Mus musculus Rnf113a2 (Ring finger protein 113A2)

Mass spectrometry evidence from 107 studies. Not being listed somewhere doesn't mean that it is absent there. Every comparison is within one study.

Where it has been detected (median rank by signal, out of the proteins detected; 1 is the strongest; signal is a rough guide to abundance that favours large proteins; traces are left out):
bone marrow inflammatory monocytes — no. 1900 of 6700 (1 study)
lymph node T cells — no. 2100 of 7000 (1 study)
CD8+ T cells — no. 2500 of 7100 (5 studies, 2000 to 3900)
CD4+ T cells — no. 2500 of 7100 (6 studies, 2000 to 3300)
Ba/F3 cells — no. 2300 of 5300 (2 studies, 2100 to 2400)
preCFU-E bone marrow progenitors — no. 2100 of 4400 (1 study)
preMegE bone marrow progenitors — no. 2100 of 4200 (1 study)
neocortex — no. 2400 of 5100 (1 study)
liver sinusoidal endothelial cells — no. 2700 of 6500 (1 study)
glomeruli — no. 3300 of 9700 (1 study)
B cells — no. 2500 of 5500 (2 studies, 2200 to 2800)
bone marrow neutrophils — no. 2000 of 3400 (1 study)
hippocampal neurons — no. 3100 of 8000 (1 study)
blood progenitor cells — no. 3100 of 8300 (1 study)
retinal progenitor cells — no. 2400 of 4700 (1 study)
MIN6 cells — no. 3300 of 8300 (1 study)
embryonic stem cells — no. 2600 of 5300 (6 studies, 1900 to 3600)
neural progenitor cells — no. 2900 of 6300 (1 study)
posterior presomitic mesoderm — no. 3200 of 7400 (1 study)
pluripotent stem cells — no. 3100 of 7000 (1 study)
mast cells — no. 3000 of 6600 (1 study)
thymus — no. 3400 of 8000 (1 study)
CGR8 cells — no. 3000 of 6000 (1 study)
kidney glomerulus — no. 3700 of 8800 (1 study)
embryonic cerebral cortex — no. 2900 of 5300 (1 study)
Th2 cells — no. 3400 of 7200 (2 studies, 2500 to 4400)
cortical neurons — no. 3600 of 7700 (2 studies, 3000 to 4100)
podocytes — no. 3500 of 7400 (1 study)
femur — no. 3200 of 6200 (1 study)
embryonic fibroblasts — no. 3300 of 6500 (3 studies, 710 to 5700)
retina — no. 2800 of 4800 (3 studies, 2600 to 3700)
anterior presomitic mesoderm — no. 3600 of 7500 (1 study)
IMG microglial cells — no. 3600 of 7700 (2 studies, 3300 to 4000)
pelvis — no. 3300 of 6100 (1 study)
lineage-negative bone marrow cells — no. 2700 of 4000 (1 study)
somites — no. 3700 of 7500 (1 study)
forearm bone — no. 3400 of 6400 (1 study)
AML cells — no. 3200 of 5600 (1 study)
colon — no. 3700 of 7500 (1 study)
head — no. 3300 of 5800 (1 study)
liver — no. 3600 of 6700 (10 studies, middle half 2800 to 5200)
blood myeloid cells — no. 3400 of 6000 (1 study)
gastruloids — no. 3200 of 5000 (1 study)
embryo — no. 3400 of 5700 (1 study)
brain — no. 4600 of 9900 (1 study)
cerebral cortex — no. 3700 of 6300 (1 study)
microglia — no. 3500 of 5800 (2 studies, 3400 to 3700)
spleen — no. 4100 of 7900 (4 studies, 2500 to 5300)
heart — no. 3300 of 4900 (1 study)
kidney tubules — no. 3500 of 5600 (1 study)
splenic red pulp macrophages — no. 3800 of 6400 (1 study)
N9 microglia — no. 3900 of 6300 (1 study)
peritoneal macrophages — no. 4000 of 6800 (1 study)
spinal cord stem cell cultures — no. 3400 of 4900 (1 study)
hematopoietic progenitor cells — no. 4000 of 6600 (1 study)
T cells — no. 3800 of 6100 (1 study)
Th17 cells — no. 3800 of 6000 (1 study)
skin fibroblasts — no. 3600 of 5400 (1 study)
pancreatic cancer cells — no. 4200 of 7100 (1 study)
bone marrow-derived macrophages — no. 4000 of 6200 (3 studies, 2800 to 4600)
hepatoma cells — no. 4700 of 8600 (1 study)
lung fibroblasts — no. 4300 of 7100 (1 study)
kidney — no. 4600 of 8100 (4 studies, 4400 to 5000)
intestine — no. 4700 of 7800 (2 studies, 4400 to 5000)
glomerulus — no. 4600 of 7400 (2 studies, 3400 to 5700)
cortical astrocytes — no. 4400 of 6500 (1 study)
lung — no. 5000 of 8400 (3 studies, 5000 to 6400)
stomach — no. 5000 of 8000 (2 studies, 5000 to 5100)
fibroblasts — no. 5300 of 7900 (1 study)
testis — no. 5700 of 8600 (3 studies, 2500 to 5900)

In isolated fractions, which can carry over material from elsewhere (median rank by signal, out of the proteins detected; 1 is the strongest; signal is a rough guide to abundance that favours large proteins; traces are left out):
brain microvessels, microvascular fragments — no. 1300 of 9100 (1 study)
embryonic stem cells, chromatin — no. 1900 of 7900 (1 study)

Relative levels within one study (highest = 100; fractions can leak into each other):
liver 100, kidney 49, brain 46

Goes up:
wild-type Citrobacter rodentium infection vs uninfected — intestinal epithelial cells isolated from the colon of mice — 1.3× (n=2)

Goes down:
Ant2 knockout vs wild type — CD8 T cells from spleen of mice — quantified only in Wild type (n=5)
day 3 vs day 0 of reprogramming, CYLD-deficient — mouse embryonic fibroblasts and early iPSC colonies during reprogramming with Yamanaka factors — 1.9× (n=3)
XO vs XX wild type — female 1.8 XX mouse embryonic stem cells — 1.7× (n=6)
Ctu1 knockout vs control, both with 50 nM rapamycin — mouse EPP2 pancreatic cancer cells with doxycycline-induced Cas9 — 1.7× (n=5)
48 h vs 0 h — mouse embryonic stem cell-derived gastruloids — 1.7× (n=3)
72 h vs 0 h — mouse embryonic stem cell-derived gastruloids — 1.5× (n=3)
day 4 neutrophils vs day 0 progenitors, control cells — neutrophils differentiated from mouse Hoxb8 cells for 4 days vs mouse Hoxb8 cell-derived progenitors, before differentiation — 2× (n=3)
ethanol vs untreated, in wild-type cells — mouse kidney medullary (KM) cells — quantified only in WT untreated (n=3)
4F mini-oocytes (day 21) vs in vivo fully grown oocytes — oocyte-like cells (mini-oocytes) induced in culture from mouse embryonic stem cells vs fully grown oocytes collected from ovaries of mice — quantified only in In vivo oocytes (n=3)
8F mini-oocytes (day 21) vs in vivo fully grown oocytes — oocyte-like cells (mini-oocytes) induced in culture from mouse embryonic stem cells vs fully grown oocytes collected from ovaries of mice — quantified only in In vivo oocytes (n=3)

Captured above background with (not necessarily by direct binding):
HA-IKZF1 wild-type pull-down vs control cells pull-down — anti-HA pull-downs from mouse B3 pre-B cells — 18× (n=3)

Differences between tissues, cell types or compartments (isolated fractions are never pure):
kidney vs liver, ZT4 — Mus musculus nuclear extract — 1.7× higher (n=3)
liver vs brain — Mus musculus — 2.1× higher (n=2)

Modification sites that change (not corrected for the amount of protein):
S253 phosphorylation (Q14B01): chronic insulin vs untreated, both insulin-stimulated — mouse 3T3-L1 adipocytes differentiated in culture — 1.6× higher (n=4)
S329 phosphorylation (Q14B01): MEK inhibitor vs DMSO — mouse Ba/F3 pro-B cells expressing JAK2 V617F — 2.7× higher (n=4)
S329 and/or T330 phosphorylation (Q14B01): Ybx1 shRNA knockdown vs non-targeting shRNA — mouse Ba/F3 pro-B cells expressing JAK2 V617F — 1.9× higher (n=4)
S84 phosphorylation (Q14B01): human ULK1 re-expression vs vector control, both starved in HBSS — ULK1/ULK2 double knockout mouse embryonic fibroblasts — 3× lower (n=5)
S84 phosphorylation (Q14B01): Dp1Tyb (three Dyrk1a copies) vs Dp1Tyb with Dyrk1a reduced to two copies — embryonic hearts of E13.5 mice — 1.5× lower (n=5)
S84 and/or S85 phosphorylation (Q14B01): 450 mOsm/l medium vs 350 mOsm/l control, both at 37 °C — quiescent primary lung fibroblasts from mice, grown to confluence in culture — 1.4× lower (n=2)
S85 phosphorylation (Q14B01): Dp1Tyb (three Dyrk1a copies) vs Dp1Tyb with Dyrk1a reduced to two copies — embryonic hearts of E13.5 mice — 1.4× lower (n=5)
T330 phosphorylation (Q14B01): MEK inhibitor vs DMSO — mouse Ba/F3 pro-B cells expressing JAK2 V617F — quantified only in MEK inhibitor (n=4)
T330 phosphorylation (Q14B01): cisplatin (5 µM, 4 h) vs untreated — mouse embryonic stem cells grown in SILAC medium — 1.6× higher (n=6)
T330 phosphorylation (Q14B01): etoposide (0.5 µM, 4 h) vs untreated — mouse embryonic stem cells grown in SILAC medium — 2.8× higher (n=2)